phosphopyruvate hydratase (ENO2) in Equus caballus

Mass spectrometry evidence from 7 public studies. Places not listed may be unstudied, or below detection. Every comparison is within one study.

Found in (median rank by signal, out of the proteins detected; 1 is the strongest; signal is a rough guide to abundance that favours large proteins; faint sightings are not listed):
* myofibroblasts — no. 400 of 3200 (1 study)
* left atrium — no. 460 of 3100 (3 studies, 310 to 1300)
* right atrium — no. 690 of 3900 (2 studies, 460 to 920)
* superficial digital flexor tendon — no. 780 of 4600 (1 study)
* dental pulp — no. 390 of 880 (1 study)
* left ventricle — no. 820 of 3600 (2 studies, 410 to 1200)
* common digital extensor tendon — no. 930 of 3800 (1 study)
* right ventricle — no. 1000 of 4600 (1 study)
* deep digital flexor tendon — no. 1500 of 3900 (1 study)
* endometrium — no. 1400 of 2000 (1 study)

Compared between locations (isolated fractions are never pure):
* deep digital flexor tendon vs common digital extensor tendon, in Equus caballus: 1.8× lower (n=19)